Polar metabolites in first-trimester plasma of women with overweight or obesity who did not develop gestational diabetes

Fasting blood plasma was drawn at 10–16 weeks of gestation from pregnant women with a body mass index of 25 or more who took part in a lifestyle-intervention trial and did not go on to develop gestational diabetes. Sugars, organic acids, nucleotides, bile acids and related small molecules were measured with a targeted negative-mode LC-MS/MS panel. These women served as matched controls for women who later developed gestational diabetes.

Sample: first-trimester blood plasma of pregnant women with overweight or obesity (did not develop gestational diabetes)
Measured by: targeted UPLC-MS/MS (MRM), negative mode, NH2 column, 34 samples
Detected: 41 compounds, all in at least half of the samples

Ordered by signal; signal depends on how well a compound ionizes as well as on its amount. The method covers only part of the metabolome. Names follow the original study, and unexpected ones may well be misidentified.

| compound | detected in |
| --- | --- |
| Fructose or Glucose or Galactose | 34/34 |
| Lactic acid | 34/34 |
| 2-Hydroxybutyric acid | 34/34 |
| 2-Oxoglutaric acid | 34/34 |
| Citric acid | 34/34 |
| Fumaric acid or Maleic acid | 34/34 |
| Uridine | 34/34 |
| Adipic acid | 34/34 |
| 2-Aminoadipic acid | 34/34 |
| 3-Hydroxybutyric acid | 34/34 |
| Sorbitol | 34/34 |
| Hippuric acid | 34/34 |
| 4-Pyridoxic acid | 34/34 |
| Glycodeoxycholic acid or Glycochenodeoxycholic acid | 34/34 |
| Hypoxanthine | 34/34 |
| Indole-3-propionic acid | 34/34 |
| Uric acid | 34/34 |
| 2-Hydroxyglutaric acid | 34/34 |
| Indoleacetic acid | 34/34 |
| Phosphoenolpyruvic acid | 34/34 |
| Phosphotyrosine | 34/34 |
| Adenine | 34/34 |
| Glycerol 3-phosphate | 34/34 |
| Glycocholic acid | 34/34 |
| Xanthine | 34/34 |
| Kynurenine | 34/34 |
| Malic acid | 34/34 |
| ADP | 34/34 |
| IMP | 34/34 |
| myo-Inositol | 34/34 |
| Pantothenic acid | 34/34 |
| UMP | 34/34 |
| Taurocholic acid | 34/34 |
| Pyruvic acid | 34/34 |
| Taurodeoxycholic acid or Taurochenodeoxycholic acid | 34/34 |
| Dihydroxyacetone phosphate | 34/34 |
| 3'-CMP | 34/34 |
| Inosine | 34/34 |
| AMP | 34/34 |
| Hexose bisphosphate | 34/34 |
| Indoxyl sulfate | 33/34 |

Hexoses and lactic acid lead the list, followed by 2-hydroxybutyric acid and citric-acid-cycle intermediates such as 2-oxoglutarate and citrate. 2-Hydroxybutyrate is a by-product of amino acid catabolism and glutathione synthesis that is often studied as an early marker of insulin resistance. Intracellular nucleotides such as ADP, AMP and IMP appear at low levels and may partly come from blood cells during sample handling.